Rattus norvegicus B3gat3, Galactosylgalactosylxylosylprotein 3-beta-glucuronosyltransferase

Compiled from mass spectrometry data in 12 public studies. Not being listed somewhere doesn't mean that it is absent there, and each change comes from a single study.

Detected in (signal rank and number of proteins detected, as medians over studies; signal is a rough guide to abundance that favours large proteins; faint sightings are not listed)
- PC12 cells [no. 2200 of 3900 (1 study)]
- hippocampus [no. 3300 of 8000 (3 studies, 2800 to 4800)]
- oligodendrocyte precursor cells [no. 2200 of 3400 (1 study)]
- cortical neurons [no. 3000 of 4700 (1 study)]
- cerebellum molecular layer [no. 3200 of 5100 (1 study)]
- heart [no. 3900 of 6700 (1 study)]
- frontal cortex [no. 3300 of 4800 (1 study)]
- cultured neuronal cells [no. 3900 of 6300 (1 study)]
- bone marrow mesenchymal stromal cells [no. 4300 of 7300 (1 study)]

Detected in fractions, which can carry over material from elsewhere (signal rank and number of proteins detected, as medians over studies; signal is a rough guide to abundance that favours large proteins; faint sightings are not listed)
- L6 myoblasts, membranes [no. 1800 of 6200 (1 study)]